== Phosphoproteome of mouse embryonic stem cells 30 minutes after 0.1 Gy X-rays ==

Mouse IB10 embryonic stem cells received a low dose (0.1 Gy) of X-rays and were lysed 30 minutes later. Irradiated and unirradiated cells were distinguished by SILAC labelling and combined before phosphopeptide enrichment, so each site is compared directly with unirradiated cells.

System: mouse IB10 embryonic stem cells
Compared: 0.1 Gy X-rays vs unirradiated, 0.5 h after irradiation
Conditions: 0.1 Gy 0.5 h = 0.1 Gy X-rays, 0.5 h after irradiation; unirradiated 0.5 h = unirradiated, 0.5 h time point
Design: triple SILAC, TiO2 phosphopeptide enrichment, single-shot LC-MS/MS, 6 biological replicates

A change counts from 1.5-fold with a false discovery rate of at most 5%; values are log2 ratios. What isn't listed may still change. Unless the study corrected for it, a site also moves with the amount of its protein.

Of 7261 phosphorylation sites compared, 130 were higher and 172 lower in “0.1 Gy 0.5 h” than in “unirradiated 0.5 h”.

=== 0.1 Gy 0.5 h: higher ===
Dcaf6 S336 (DDB1- and CUL4-associated factor 6) [UID21262]	+6.3, 3/3 agree
Ranbp10 S361 (Ran-binding protein 10) [UID191430]	+2.4, 4/4 agree
Hsp90ab1 S445 (Heat shock protein HSP 90-beta) [UID24314]	+2.0, 2/2 agree
UID77182 S78 (Uncharacterized protein CXorf23 homolog)	+2.0, 2/2 agree
Arl6ip4 S140 (ADP-ribosylation factor-like protein 6-interacting protein 4) [UID11945]	+2.0, 4/4 agree
Smtnl2 S250 (Smoothelin-like protein 2) [UID53082]	+1.9, 2/2 agree
Spice1 S773 (Spindle and centriole-associated protein 1) [UID123307]	+1.6, 3/3 agree
Rybp S130 (RING1 and YY1-binding protein) [UID123492]	+1.5, 4/4 agree
Slc38a1 S56 (Sodium-coupled neutral amino acid transporter 1) [UID124056]	+1.5, 6/6 agree
Slc38a1 S52 (Sodium-coupled neutral amino acid transporter 1) [UID124055]	+1.5, 6/6 agree
Ccdc102a S26 (Coiled-coil domain-containing protein 102A) [UID87580]	+1.5, 2/2 agree
Trim28 T498 (Transcription intermediary factor 1-beta) [UID138698]	+1.5, 6/6 agree
Ptpn13 S907 (Tyrosine-protein phosphatase non-receptor type 13) [UID173140]	+1.4, 2/2 agree
Arid1a S608 (AT-rich interactive domain-containing protein 1A) [UID11815]	+1.2, 2/2 agree
Morc3 S801 [UID28759]	+1.2, 3/3 agree
Dnmt3b S114 (DNA (cytosine-5)-methyltransferase 3B) [UID93014]	+1.2, 2/2 agree
Arid1a S605 (AT-rich interactive domain-containing protein 1A) [UID11814]	+1.1, 5/5 agree
Bnip3 S85 (BCL2/adenovirus E1B 19 kDa protein-interacting protein 3) [UID75248]	+1.1, 3/3 agree
Znf106 S1410 (Zinc finger protein 106) [UID41701]	+1.1, 2/2 agree
Pdzd4 S278 (PDZ domain-containing protein 4) [UID44606]	+1.1, 6/6 agree
Raph1 S218 [UID99006]	+1.1, 6/6 agree
Lad1 S328 (Ladinin-1) [UID36405]	+1.0, 4/4 agree
Sall2 S794 (Sal-like protein 2) [UID197574]	+1.0, 2/2 agree
Trim28 S501 (Transcription intermediary factor 1-beta) [UID48848]	+1.0, 6/6 agree
Trmt5 T487 (tRNA (guanine(37)-N1)-methyltransferase) [UID69301]	+1.0, 5/5 agree
Tbc1d15 S203 (TBC1 domain family member 15) [UID54977]	+1.0, 2/2 agree
L1td1 S312 (LINE-1 type transposase domain-containing protein 1) [UID101875]	+1.0, 2/2 agree
L1td1 S310 (LINE-1 type transposase domain-containing protein 1) [UID101874]	+1.0, 2/2 agree
Bnip3 S88 (BCL2/adenovirus E1B 19 kDa protein-interacting protein 3) [UID75249]	+1.0, 6/6 agree
Foxi3 S268 [UID20481]	+1.0, 3/3 agree
Lcor S37 (Ligand-dependent corepressor) [UID107242]	+1.0, 5/6 agree
Trp53bp1 S716 (Tumor suppressor p53-binding protein 1) [UID78379]	+1.0, 4/4 agree
Trp53bp1 S719 (Tumor suppressor p53-binding protein 1) [UID78380]	+1.0, 4/4 agree
Kmt2b S941 (Histone-lysine N-methyltransferase) [UID100083]	+1.0, 5/5 agree
Kmt2b S934 (Histone-lysine N-methyltransferase) [UID100082]	+1.0, 5/5 agree
Casp8ap2 S1516 (CASP8-associated protein 2) [UID16692]	+1.0, 2/2 agree
Lcor S42 (Ligand-dependent corepressor) [UID107243]	+1.0, 5/6 agree
Chek2 S264 (Serine/threonine-protein kinase Chk2) [UID18439]	+1.0, 3/3 agree
Chek2 S265 (Serine/threonine-protein kinase Chk2) [UID18440]	+1.0, 3/3 agree
Dppa3 T16 (Developmental pluripotency-associated protein 3) [UID61893]	+1.0, 2/2 agree
Arfgap2 S239 (ADP-ribosylation factor GTPase-activating protein 2) [UID11146]	+1.0, 2/2 agree
Rif1 S1387 (Telomere-associated protein RIF1) [UID49920]	+0.9, 6/6 agree
Nasp S209 (Nuclear autoantigenic sperm protein) [UID13367]	+0.9, 3/3 agree
Bnip3 T86 (BCL2/adenovirus E1B 19 kDa protein-interacting protein 3) [UID128547]	+0.9, 4/4 agree
Ppp1r7 S12 (Protein phosphatase 1 regulatory subunit 7) [UID45881]	+0.9, 6/6 agree
Tpx2 S110 (Targeting protein for Xklp2) [UID7130]	+0.9, 2/2 agree
Epha2 S900 (Ephrin type-A receptor 2) [UID98365]	+0.9, 5/5 agree
Ddx51 S77 (ATP-dependent RNA helicase DDX51) [UID21572]	+0.9, 6/6 agree
Dnmt3b S399 (DNA (cytosine-5)-methyltransferase 3B) [UID22299]	+0.9, 6/6 agree
Tmpo S67 (Lamina-associated polypeptide 2, isoforms beta/delta/epsilon/gamma) [UID119129]	+0.9, 6/6 agree
Tmpo S66 (Lamina-associated polypeptide 2, isoforms beta/delta/epsilon/gamma) [UID119128]	+0.9, 6/6 agree
Sash1 S723 (SAM and SH3 domain-containing protein 1) [UID29140]	+0.8, 4/4 agree
Champ1 S451 (Chromosome alignment-maintaining phosphoprotein 1) [UID75000]	+0.8, 4/4 agree
Fam208b S1990 (Protein FAM208B) [UID29842]	+0.8, 3/3 agree
Dnmt3b S39 (DNA (cytosine-5)-methyltransferase 3B) [UID22287]	+0.8, 6/6 agree
Tjp2 T435 (Tight junction protein ZO-2) [UID140395]	+0.8, 6/6 agree
Rictor S1155 (Rapamycin-insensitive companion of mTOR) [UID120668]	+0.8, 6/6 agree
Ccno S8 (Cyclin-O) [UID87887]	+0.8, 6/6 agree
Ccno S11 (Cyclin-O) [UID87888]	+0.8, 6/6 agree
Cdc23 T596 (Cell division cycle protein 23 homolog) [UID128382]	+0.8, 2/2 agree
Cdc23 S588 (Cell division cycle protein 23 homolog) [UID74516]	+0.8, 2/2 agree
Akap12 S552 (A-kinase anchor protein 12) [UID80888]	+0.8, 3/3 agree
Mybbp1a S1198 (Myb-binding protein 1A) [UID39067]	+0.8, 6/6 agree
Epha2 S902 (Ephrin type-A receptor 2) [UID98366]	+0.8, 6/6 agree
UID151419 S193 (Ashwin)	+0.8, 4/4 agree
UID151418 S189 (Ashwin)	+0.8, 4/4 agree
Dnmt3a S13 (DNA (cytosine-5)-methyltransferase 3A) [UID22279]	+0.8, 5/5 agree
Dnmt3b S116 (DNA (cytosine-5)-methyltransferase 3B) [UID22301]	+0.8, 6/6 agree
Gja1 S372 (Gap junction alpha-1 protein) [UID32363]	+0.8, 3/3 agree
Gja1 S373 (Gap junction alpha-1 protein) [UID32364]	+0.8, 3/3 agree
Atxn3 S219 (Ataxin-3) [UID12771]	+0.8, 6/6 agree
Palm S204 (Paralemmin-1) [UID114710]	+0.8, 5/5 agree
Asf1a S175 (Histone chaperone ASF1A) [UID82776]	+0.8, 5/5 agree
Tjp2 S982 (Tight junction protein ZO-2) [UID56459]	+0.8, 3/3 agree
Ctnnd1 S862 (Catenin delta-1) [UID90366]	+0.8, 3/3 agree
Usp39 S81 (U4/U6.U5 tri-snRNP-associated protein 2) [UID47057]	+0.8, 3/3 agree
Asf1a S166 (Histone chaperone ASF1A) [UID82774]	+0.8, 4/4 agree
Ctnnd1 T863 (Catenin delta-1) [UID131980]	+0.8, 5/5 agree
Dnmt3b T53 (DNA (cytosine-5)-methyltransferase 3B) [UID132559]	+0.7, 5/5 agree
Mga S2067 (MAX gene-associated protein) [UID8003]	+0.7, 3/3 agree
Tmem2 S53 (Transmembrane protein 2) [UID47913]	+0.7, 6/6 agree
Dph2 S188 (Diphthamide biosynthesis protein 2) [UID22496]	+0.7, 6/6 agree
Ctnnd1 T910 (Catenin delta-1) [UID131973]	+0.7, 5/5 agree
Palm S200 (Paralemmin-1) [UID114709]	+0.7, 6/6 agree
Srsf10 S106 (Serine/arginine-rich splicing factor 10) [UID47027]	+0.7, 2/2 agree
Gja1 T326 (Gap junction alpha-1 protein) [UID134883]	+0.7, 2/2 agree
Fmr1 T462 (Fragile X mental retardation protein 1 homolog) [UID62713]	+0.7, 3/3 agree
Pdxdc1 S721 (Pyridoxal-dependent decarboxylase domain-containing protein 1) [UID144155]	+0.7, 4/4 agree
Gng2 S8 (Guanine nucleotide-binding protein G(I)/G(S)/G(O) subunit gamma-2) [UID32664]	+0.7, 2/2 agree
Bcl2l14 S44 (Apoptosis facilitator Bcl-2-like protein 14) [UID15080]	+0.7, 5/5 agree
Fbxo5 S108 (F-box only protein 5) [UID100937]	+0.7, 5/5 agree
Trp53bp1 S1373 [UID78400]	+0.7, 4/4 agree
Trp53bp1 S1377 [UID78402]	+0.7, 4/4 agree
Tmem88 S145 (Transmembrane protein 88) [UID55119]	+0.7, 4/4 agree
Pom121 S373 (Nuclear envelope pore membrane protein POM 121) [UID187131]	+0.7, 6/6 agree
Atm S1987 (Serine-protein kinase ATM) [UID12407]	+0.7, 6/6 agree
Trp53bp1 S571 (Tumor suppressor p53-binding protein 1) [UID7715]	+0.7, 3/3 agree
Mark2 S618 (Serine/threonine-protein kinase MARK2) [UID97131]	+0.7, 3/3 agree
Pds5a S1194 (Sister chromatid cohesion protein PDS5 homolog A) [UID26776]	+0.7, 3/3 agree
Usp7 S6 (Ubiquitin carboxyl-terminal hydrolase) [UID23890]	+0.7, 6/6 agree
Bod1l S2898 [UID15518]	+0.7, 4/4 agree
Ptpn13 S901 (Tyrosine-protein phosphatase non-receptor type 13) [UID102424]	+0.7, 6/6 agree
Chd8 T1992 (Chromodomain-helicase-DNA-binding protein 8) [UID60951]	+0.7, 5/5 agree
Trp53bp1 S83 (Tumor suppressor p53-binding protein 1) [UID78395]	+0.7, 4/4 agree
Atrx S590 (Transcriptional regulator ATRX) [UID83335]	+0.7, 6/6 agree
Smtnl2 T270 (Smoothelin-like protein 2) [UID139575]	+0.7, 3/3 agree
Trp53bp1 S80 (Tumor suppressor p53-binding protein 1) [UID78393]	+0.7, 4/4 agree
Arhgef16 S234 (Rho guanine nucleotide exchange factor 16) [UID82356]	+0.7, 5/5 agree
Nup133 T28 (Nuclear pore complex protein Nup133) [UID136911]	+0.7, 4/4 agree
Loh12cr1 S75 (Loss of heterozygosity 12 chromosomal region 1 protein homolog) [UID15571]	+0.7, 5/5 agree
Baz2a S1375 (Bromodomain adjacent to zinc finger domain protein 2A) [UID85651]	+0.7, 6/6 agree
Clspn S742 (Claspin) [UID89609]	+0.7, 6/6 agree
Clspn S740 (Claspin) [UID89607]	+0.7, 6/6 agree
Grb7 S49 (Growth factor receptor-bound protein 7) [UID103742]	+0.6, 3/3 agree
Arhgef16 T230 (Rho guanine nucleotide exchange factor 16) [UID130138]	+0.6, 5/5 agree
Nup133 T26 (Nuclear pore complex protein Nup133) [UID136910]	+0.6, 5/5 agree
Grb7 S42 (Growth factor receptor-bound protein 7) [UID103741]	+0.6, 6/6 agree
Nup133 S27 (Nuclear pore complex protein Nup133) [UID111749]	+0.6, 6/6 agree
Ctnnd1 S268 (Catenin delta-1) [UID90369]	+0.6, 6/6 agree
Ctnnd1 S252 (Catenin delta-1) [UID19628]	+0.6, 6/6 agree
Arhgef16 S231 (Rho guanine nucleotide exchange factor 16) [UID82355]	+0.6, 5/5 agree
UID80702 S182 (Ashwin)	+0.6, 6/6 agree
Ubr7 S263 (Putative E3 ubiquitin-protein ligase UBR7) [UID52023]	+0.6, 3/3 agree
Trp53bp1 S82 (Tumor suppressor p53-binding protein 1) [UID78394]	+0.6, 3/3 agree
Ptpn13 S962 (Tyrosine-protein phosphatase non-receptor type 13) [UID31742]	+0.6, 6/6 agree
Baz2a S1372 (Bromodomain adjacent to zinc finger domain protein 2A) [UID85650]	+0.6, 6/6 agree
Map4k4 S891 (Mitogen-activated protein kinase kinase kinase kinase 4) [UID1513]	+0.6, 4/5 agree
Ube4b S103 (Ubiquitin conjugation factor E4 B) [UID55857]	+0.6, 5/5 agree
Foxk1 T422 (Forkhead box protein K1) [UID134469]	+0.6, 5/5 agree
Zfp292 S1839 (Zinc finger protein 292) [UID127323]	+0.6, 3/3 agree

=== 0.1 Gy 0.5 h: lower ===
Mga T1409 (MAX gene-associated protein) [UID129304]	-3.3, 4/4 agree
Myadm T18 (Myeloid-associated differentiation marker) [UID136465]	-2.6, 2/2 agree
Gm13889 S94 (Uncharacterized protein C11orf96 homolog) [UID1100]	-2.6, 2/2 agree
Fam193a S958 (Protein FAM193A) [UID100480]	-2.4, 2/2 agree
Mapk1 T183 (Mitogen-activated protein kinase 1) [UID136127]	-2.3, 6/6 agree
Mapk1 Y185 (Mitogen-activated protein kinase 1) [UID141078]	-2.3, 6/6 agree
Kif4 S811 (Chromosome-associated kinesin KIF4) [UID106820]	-2.3, 2/2 agree
Kif4 S816 (Chromosome-associated kinesin KIF4) [UID106821]	-2.3, 2/2 agree
Nup35 S303 (Nucleoporin NUP53) [UID32563]	-2.1, 2/2 agree
Sipa1l1 S1564 (Signal-induced proliferation-associated 1-like protein 1) [UID52418]	-2.1, 6/6 agree
Fam149a S59 [UID169972]	-2.1, 5/5 agree
Prickle1 S101 (Prickle-like protein 1) [UID45987]	-1.9, 4/4 agree
Gapvd1 S742 (GTPase-activating protein and VPS9 domain-containing protein 1) [UID102806]	-1.7, 5/5 agree
Rps6ka6 S488 (Ribosomal protein S6 kinase) [UID96776]	-1.5, 6/6 agree
Snx7 S10 [UID99972]	-1.5, 2/2 agree
Fnip1 S220 (Folliculin-interacting protein 1) [UID30540]	-1.5, 2/2 agree
Taf1d S39 (TATA box-binding protein-associated factor RNA polymerase I subunit D) [UID55221]	-1.5, 4/4 agree
Pip5k1a S457 (Phosphatidylinositol 4-phosphate 5-kinase type-1 alpha) [UID29249]	-1.4, 3/3 agree
Srbd1 S950 (S1 RNA-binding domain-containing protein 1) [UID29176]	-1.4, 2/2 agree
Pum1 S709 (Pumilio homolog 1) [UID25242]	-1.4, 6/6 agree
Pelp1 S10 (Proline-, glutamic acid- and leucine-rich protein 1) [UID115402]	-1.3, 3/3 agree
Snx7 S11 [UID99973]	-1.3, 4/4 agree
Ahnak S5617 [UID151360]	-1.3, 2/2 agree
Tpr S2149 (Nucleoprotein TPR) [UID28691]	-1.3, 6/6 agree
F2rl1 S377 (Proteinase-activated receptor 2) [UID28258]	-1.3, 6/6 agree
Mapk14 T180 (Mitogen-activated protein kinase 14) [UID136130]	-1.3, 6/6 agree
Mapk14 Y182 (Mitogen-activated protein kinase 14) [UID141080]	-1.3, 6/6 agree
Rai14 S293 (Ankycorbin) [UID126285]	-1.2, 6/6 agree
Rai14 T297 (Ankycorbin) [UID140132]	-1.2, 6/6 agree
Snx7 S8 [UID99971]	-1.2, 3/3 agree
Spata13 S241 [UID24756]	-1.2, 2/2 agree
Plekha5 T1256 [UID133249]	-1.2, 4/4 agree
E2f6 S12 (Transcription factor E2F6) [UID23017]	-1.2, 2/2 agree
Arid4b S755 (AT-rich interactive domain-containing protein 4B) [UID8166]	-1.2, 2/2 agree
Synj1 S1215 (Synaptojanin-1) [UID20826]	-1.2, 2/2 agree
Grb10 S429 (Growth factor receptor-bound protein 10) [UID103707]	-1.1, 2/2 agree
Erf S185 (ETS domain-containing transcription factor ERF) [UID43598]	-1.1, 3/3 agree
Brwd1 S1851 (Bromodomain and WD repeat-containing protein 1) [UID157263]	-1.1, 2/2 agree
Brwd1 S1847 (Bromodomain and WD repeat-containing protein 1) [UID157262]	-1.1, 2/2 agree
Dmrt1 S84 (Doublesex- and mab-3-related transcription factor 1) [UID22069]	-1.1, 4/4 agree
Dbnl S274 (Drebrin-like protein) [UID21202]	-1.1, 6/6 agree
Nop56 T545 (Nucleolar protein 56) [UID136749]	-1.1, 5/5 agree
Neo1 S1225 (Neogenin) [UID26041]	-1.1, 6/6 agree
Cobl S1121 (Protein cordon-bleu) [UID19080]	-1.1, 6/6 agree
Marcksl1 S101 (MARCKS-related protein) [UID108467]	-1.1, 2/2 agree
Nek7 S195 (Serine/threonine-protein kinase Nek7) [UID110616]	-1.1, 2/2 agree
Tanc2 S1449 (Protein TANC2) [UID76343]	-1.0, 2/2 agree
Tanc2 S1446 (Protein TANC2) [UID76342]	-1.0, 2/2 agree
UID4138 S203	-1.0, 3/3 agree
Ctnnd1 T900 (Catenin delta-1) [UID61265]	-1.0, 3/3 agree
Foxo3 S252 (Forkhead box protein O3) [UID30698]	-1.0, 3/3 agree
Sorbs1 S1209 (Sorbin and SH3 domain-containing protein 1) [UID26613]	-1.0, 6/6 agree
Marcksl1 T14 (MARCKS-related protein) [UID136165]	-1.0, 3/3 agree
Dbnl T296 (Drebrin-like protein) [UID61590]	-1.0, 5/5 agree
Grb10 S50 (Growth factor receptor-bound protein 10) [UID13325]	-1.0, 5/5 agree
Tbx3 S685 (T-box transcription factor TBX3) [UID43508]	-1.0, 2/2 agree
Ep400 T849 (E1A-binding protein p400) [UID133818]	-1.0, 6/6 agree
Grb10 S432 (Growth factor receptor-bound protein 10) [UID103709]	-1.0, 2/2 agree
Fip1l1 T481 (Pre-mRNA 3'-end-processing factor FIP1) [UID134434]	-1.0, 6/6 agree
Rsrc2 S30 [UID127366]	-1.0, 6/6 agree
Ssfa2 S326 (Sperm-specific antigen 2 homolog) [UID78022]	-1.0, 3/3 agree
Chd8 S2040 (Chromodomain-helicase-DNA-binding protein 8) [UID18385]	-1.0, 2/2 agree
Rell1 S245 (RELT-like protein 1) [UID124033]	-1.0, 3/3 agree
Plekha5 S1243 [UID95947]	-1.0, 2/2 agree
Rell1 S248 (RELT-like protein 1) [UID124034]	-0.9, 3/3 agree
Pxn S260 (Paxillin) [UID72948]	-0.9, 2/2 agree
Kat7 S64 (Histone acetyltransferase KAT7) [UID35665]	-0.9, 2/2 agree
Cobl S819 (Protein cordon-bleu) [UID19078]	-0.9, 3/3 agree
Tbc1d1 S607 (TBC1 domain family member 1) [UID119076]	-0.9, 2/2 agree
Slc15a4 S281 (Solute carrier family 15 member 4) [UID54005]	-0.9, 3/3 agree
Frs2 S327 (Fibroblast growth factor receptor substrate 2) [UID30797]	-0.9, 3/3 agree
Grb10 S104 (Growth factor receptor-bound protein 10) [UID174431]	-0.9, 2/2 agree
Lrrfip2 T85 [UID57183]	-0.9, 3/3 agree
Cic T2283 (Protein capicua homolog) [UID131700]	-0.9, 3/3 agree
F11r S285 (Junctional adhesion molecule A) [UID98961]	-0.9, 5/5 agree
Tmem51 S151 (Transmembrane protein 51) [UID125305]	-0.9, 4/4 agree
Grb10 S430 (Growth factor receptor-bound protein 10) [UID103708]	-0.9, 2/2 agree
Grb10 S96 (Growth factor receptor-bound protein 10) [UID174428]	-0.9, 3/3 agree
Kif1a S946 (Kinesin-like protein) [UID801]	-0.9, 3/3 agree
Eml3 S177 (Echinoderm microtubule-associated protein-like 3) [UID27444]	-0.8, 2/2 agree
Fnbp1 S299 (Formin-binding protein 1) [UID77981]	-0.8, 6/6 agree
Erf S187 (ETS domain-containing transcription factor ERF) [UID43599]	-0.8, 2/2 agree
Cic S2275 (Protein capicua homolog) [UID89266]	-0.8, 5/5 agree
Kif13b S1383 (Kinesin-like protein) [UID95664]	-0.8, 5/5 agree
Cobl S648 (Protein cordon-bleu) [UID19073]	-0.8, 6/6 agree
Kansl1 S1013 (KAT8 regulatory NSL complex subunit 1) [UID5502]	-0.8, 3/3 agree
F11r S288 (Junctional adhesion molecule A) [UID98962]	-0.8, 6/6 agree
Ep400 S850 (E1A-binding protein p400) [UID98222]	-0.8, 6/6 agree
Ulk1 S614 (Serine/threonine-protein kinase ULK1) [UID73608]	-0.8, 4/4 agree
Atad2 T1125 (ATPase family AAA domain-containing protein 2) [UID130254]	-0.8, 2/2 agree
Fam160a2 S524 (FTS and Hook-interacting protein) [UID4568]	-0.8, 6/6 agree
Tbc1d1 S592 (TBC1 domain family member 1) [UID119075]	-0.8, 3/3 agree
Gnl3 S101 (Guanine nucleotide-binding protein-like 3) [UID32692]	-0.8, 2/2 agree
Actr8 S412 (Actin-related protein 8) [UID9322]	-0.8, 3/3 agree
Ung S57 (Uracil-DNA glycosylase) [UID40455]	-0.8, 6/6 agree
Gigyf2 S30 (PERQ amino acid-rich with GYF domain-containing protein 2) [UID101854]	-0.8, 6/6 agree
Dync1li2 S446 (Cytoplasmic dynein 1 light intermediate chain 2) [UID22875]	-0.8, 3/3 agree
UID56698 S100	-0.8, 5/5 agree
Sall3 S1216 (Sal-like protein 3) [UID48758]	-0.8, 5/5 agree
Gm21818 S105 [UID32532]	-0.8, 4/4 agree
Rundc3b S214 (RUN domain-containing protein 3B) [UID90722]	-0.8, 2/2 agree
Trappc8 S273 [UID23613]	-0.8, 3/3 agree
Fam76b T215 (Protein FAM76B) [UID63649]	-0.8, 6/6 agree
Kbtbd11 S70 (Kelch repeat and BTB domain-containing protein 11) [UID35691]	-0.8, 4/4 agree
Peak1 S282 (Pseudopodium-enriched atypical kinase 1) [UID44618]	-0.8, 3/3 agree
Acaca S79 (Acetyl-CoA carboxylase 1) [UID9110]	-0.8, 6/6 agree
Gga2 S414 (ADP-ribosylation factor-binding protein GGA2) [UID102996]	-0.8, 5/5 agree
UID4356 S2	-0.7, 4/4 agree
Fam63a S103 (Protein FAM63A) [UID29916]	-0.7, 6/6 agree
F11r T286 (Junctional adhesion molecule A) [UID133996]	-0.7, 4/4 agree
Klf4 S251 (Krueppel-like factor 4) [UID36214]	-0.7, 6/6 agree
Ncoa3 S849 (Nuclear receptor coactivator 3) [UID76074]	-0.7, 6/6 agree
Shroom3 S1063 (Protein Shroom3) [UID97226]	-0.7, 3/3 agree
Ksr1 T256 (Kinase suppressor of Ras 1) [UID135804]	-0.7, 5/5 agree
Ksr1 T260 (Kinase suppressor of Ras 1) [UID135806]	-0.7, 5/5 agree
Tlk2 S94 (Serine/threonine-protein kinase tousled-like 2) [UID83982]	-0.7, 5/5 agree
Grb10 S384 (Growth factor receptor-bound protein 10) [UID103711]	-0.7, 6/6 agree
Eef2 T57 (Elongation factor 2) [UID62929]	-0.7, 6/6 agree
Etv3 S139 (ETS translocation variant 3) [UID28102]	-0.7, 4/4 agree
Ttc7 S648 (Tetratricopeptide repeat protein 7A) [UID20427]	-0.7, 4/4 agree
Spata13 S229 [UID95473]	-0.7, 6/6 agree
Spata13 S226 [UID95472]	-0.7, 6/6 agree
Grb10 S387 (Growth factor receptor-bound protein 10) [UID103712]	-0.7, 6/6 agree
Pikfyve S307 (1-phosphatidylinositol 3-phosphate 5-kinase) [UID20796]	-0.7, 6/6 agree
Mapk6 S683 (Mitogen-activated protein kinase 6) [UID108364]	-0.7, 6/6 agree
Gripap1 S665 (GRIP1-associated protein 1) [UID77024]	-0.7, 4/4 agree
Foxk2 S389 (Forkhead box protein K2) [UID30647]	-0.7, 6/6 agree
Mllt4 S1780 (Afadin) [UID9653]	-0.7, 6/6 agree
Plekha7 S605 (Pleckstrin homology domain-containing family A member 7) [UID116144]	-0.7, 6/6 agree
Mapk6 S687 (Mitogen-activated protein kinase 6) [UID108365]	-0.7, 6/6 agree
Iws1 S667 (Protein IWS1 homolog) [UID75480]	-0.7, 6/6 agree
Iws1 T672 (Protein IWS1 homolog) [UID128605]	-0.7, 6/6 agree
Gripap1 S662 (GRIP1-associated protein 1) [UID77022]	-0.7, 3/3 agree
Tnik S769 (Traf2 and NCK-interacting protein kinase) [UID14669]	-0.7, 3/3 agree
U2surp S67 (U2 snRNP-associated SURP motif-containing protein) [UID49371]	-0.7, 6/6 agree
Dmap1 T446 (DNA methyltransferase 1-associated protein 1) [UID61788]	-0.7, 3/3 agree
Cgnl1 S252 (Cingulin-like protein 1) [UID14030]	-0.7, 4/4 agree
Pak2 S152 (Serine/threonine-protein kinase PAK 2) [UID114624]	-0.7, 4/4 agree
Eef1b S83 (Elongation factor 1-beta) [UID26893]	-0.7, 4/4 agree
Slc9a1 S603 (Sodium/hydrogen exchanger 1) [UID189951]	-0.7, 6/6 agree
Slc1a5 S520 (Amino acid transporter) [UID55966]	-0.7, 6/6 agree
Tnk2 S757 (Activated CDC42 kinase 1) [UID20695]	-0.7, 4/4 agree
Znf516 S116 (Zinc finger protein 516) [UID50408]	-0.7, 6/6 agree
Rin3 S872 (Ras and Rab interactor 3) [UID43136]	-0.7, 3/3 agree
Etv3 S245 (ETS translocation variant 3) [UID98813]	-0.7, 5/5 agree
Etv3 S250 (ETS translocation variant 3) [UID98814]	-0.7, 5/5 agree
Abl1 S736 (Tyrosine-protein kinase ABL1) [UID8989]	-0.7, 3/3 agree
Ppp1r12a S909 (Protein phosphatase 1 regulatory subunit 12A) [UID55430]	-0.6, 6/6 agree
Ndrg2 S328 (Protein NDRG2) [UID110416]	-0.6, 3/3 agree
Radil S216 (Ras-associating and dilute domain-containing protein) [UID119960]	-0.6, 3/3 agree
Zfp280b S150 [UID118425]	-0.6, 5/5 agree
Tnks1bp1 S539 (182 kDa tankyrase-1-binding protein) [UID113760]	-0.6, 5/5 agree
C2cd5 S659 (C2 domain-containing protein 5) [UID73242]	-0.6, 6/6 agree
Tex14 S1357 (Inactive serine/threonine-protein kinase TEX14) [UID120990]	-0.6, 6/6 agree
UID75070 S2	-0.6, 6/6 agree
Sugt1 S10 (Suppressor of G2 allele of SKP1 homolog) [UID54962]	-0.6, 4/4 agree
Mplkip S46 (M-phase-specific PLK1-interacting protein) [UID38712]	-0.6, 4/4 agree
Mycbp2 S2861 (E3 ubiquitin-protein ligase MYCBP2) [UID23149]	-0.6, 6/6 agree
Phldb2 S414 (Pleckstrin homology-like domain family B member 2) [UID115726]	-0.6, 4/4 agree
Ncam1 S1005 (Neural cell adhesion molecule 1) [UID1673]	-0.6, 4/4 agree
Mid1ip1 T67 (Mid1-interacting protein 1) [UID136322]	-0.6, 5/5 agree
Slc4a7 S250 (Sodium bicarbonate cotransporter 3) [UID122733]	-0.6, 6/6 agree
Pom121 S416 (Nuclear envelope pore membrane protein POM 121) [UID116404]	-0.6, 3/3 agree
Phldb2 S411 (Pleckstrin homology-like domain family B member 2) [UID115724]	-0.6, 4/4 agree
Mon1a S56 (Vacuolar fusion protein MON1 homolog A) [UID2929]	-0.6, 4/4 agree
Plec S4245 (Plectin) [UID45361]	-0.6, 6/6 agree
Gfpt2 S244 (Glutamine--fructose-6-phosphate aminotransferase [isomerizing] 2) [UID32276]	-0.6, 6/6 agree
Ndrg2 S332 (Protein NDRG2) [UID110417]	-0.6, 6/6 agree
Ksr1 S297 (Kinase suppressor of Ras 1) [UID36378]	-0.6, 3/3 agree
Sugt1 S11 (Suppressor of G2 allele of SKP1 homolog) [UID54963]	-0.6, 5/5 agree
Osbpl11 S185 (Oxysterol-binding protein) [UID102396]	-0.6, 5/5 agree
Ndrg3 S331 (Protein NDRG3) [UID110431]	-0.6, 6/6 agree

Activation-loop phosphorylation of ERK2 (Mapk1 T183/Y185) and of p38 (Mapk14 T180/Y182) drops clearly, showing that MAP kinase signalling responds even to the low dose. Increases include sites on the chromatin regulators TRIM28, ARID1A and DNMT3B.